## qoxA, Probable quinol oxidase subunit 2, Staphylococcus aureus

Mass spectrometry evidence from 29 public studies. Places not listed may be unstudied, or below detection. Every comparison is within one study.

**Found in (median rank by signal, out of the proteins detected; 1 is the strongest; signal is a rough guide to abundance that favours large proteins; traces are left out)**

• cultured cells; rank 180 of 1300 (22 studies, middle half 130 to 240)

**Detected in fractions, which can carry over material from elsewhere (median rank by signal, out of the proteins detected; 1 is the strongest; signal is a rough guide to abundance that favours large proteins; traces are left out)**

• cultured cells, cell surface; rank 20 of 560 (3 studies, 12 to 180)
• cultured cells, insoluble fraction; rank 87 of 600 (1 study)
• cultured cells, cytoplasm; rank 160 of 730 (1 study)
• cultured cells, culture medium; rank 230 of 1100 (2 studies, 140 to 330)

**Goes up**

• A549 cell infection environment vs TSB medium — ciprofloxacin-resistant Staphylococcus aureus (strain NCTC 8325 background) — 1.5× (n=3)
• 16 h vs 3 h of growth — cells of Staphylococcus aureus USA300 LAC grown in TSB — 1.7× (n=4)
• growth in milk vs growth on BHI — Staphylococcus aureus JE2 (MRSA) cultures grown on agar — 2.3× (n=5)
• growth in milk vs growth on bovine serum — Staphylococcus aureus JE2 (MRSA) cultures grown on agar — 4.8× (n=5)
• TiO2 nanotube surface vs plain 3D-printed titanium surface — Staphylococcus aureus NCTC 8325 bacteria adhered to 3D-printed Ti-6Al-4V ELI surfaces for 8 h — 1.8× (n=3)

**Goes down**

• nanopillar surface NW-850-5 vs smooth titanium control surface — Staphylococcus aureus Newman cells recovered from titanium discs after 24 h — 2× (n=3)
• xdrA mutant vs wild type, stationary phase (15 h) — secreted proteins (TCA-precipitated culture supernatant) of Staphylococcus aureus USA300 LAC grown in TSB for 15 h — 2× (n=3)
• crizotinib (0.5x MIC, 1 h) vs untreated — S. aureus Newman cultured in TSB — 2.2× (n=3)
• 500 µM 2,2-dipyridyl (6 h) vs untreated — Staphylococcus aureus USA300 LAC wild-type cells grown in TSB — 3.7× (n=3)
• 16 h vs 3 h of growth — secreted proteins from Staphylococcus aureus USA300 LAC cultures grown in TSB — 1.7× (n=4)
• SS1045B (0.5 uM, 18 h) vs DMSO vehicle — culture supernatant (secretome) of methicillin-resistant Staphylococcus aureus MRSA-1369 grown in chemically defined medium — 2.1× (n=3)
• growth on bovine serum vs growth on BHI — Staphylococcus aureus JE2 (MRSA) cultures grown on agar — 1.9× (n=5)